Polar metabolites of diapausing versus non-diapausing Aedes albopictus eggs, positive-ion LC-MS

In Aedes albopictus, a short day length experienced by the mother causes her eggs to enter diapause, an arrested developmental state that lets the pharate larva survive winter inside the egg. Females were reared under a short-day (8 h light:16 h dark) or long-day (16 h light:8 h dark) photoperiod. Their eggs were frozen 11 days after laying and compared by reversed-phase LC-MS in positive ion mode.

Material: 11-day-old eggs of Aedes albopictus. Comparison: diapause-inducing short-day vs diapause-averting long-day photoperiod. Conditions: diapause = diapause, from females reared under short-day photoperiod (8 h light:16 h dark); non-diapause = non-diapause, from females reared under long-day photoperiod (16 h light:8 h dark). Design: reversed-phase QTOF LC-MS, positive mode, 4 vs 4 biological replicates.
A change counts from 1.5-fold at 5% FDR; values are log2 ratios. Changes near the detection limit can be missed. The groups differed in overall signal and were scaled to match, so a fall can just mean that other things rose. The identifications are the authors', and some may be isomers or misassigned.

Of 171 compounds tested, none was higher and 7 lower in “diapause” than in “non-diapause”.

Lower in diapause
  Thymine | -3.0, 4/4 agree
  Octopamine | -2.0, 4/4 agree
  CAR 12:1 (tentative) | -1.8, 4/4 agree
  CAR 12:0 | -1.2, 4/4 agree
  CAR 14:1 (tentative) | -1.0, 4/4 agree
  Dihydroorotic acid | -0.9, 4/4 agree
  Phosphocholine | -0.7, 4/4 agree

Every change that passed the cutoff is a decrease in diapausing eggs. These decreases include medium-chain acylcarnitines (C12 and C14), which fits reduced fatty acid beta-oxidation in the dormant state. Dihydroorotic acid, an intermediate of pyrimidine synthesis, thymine and the biogenic amine octopamine are also lower.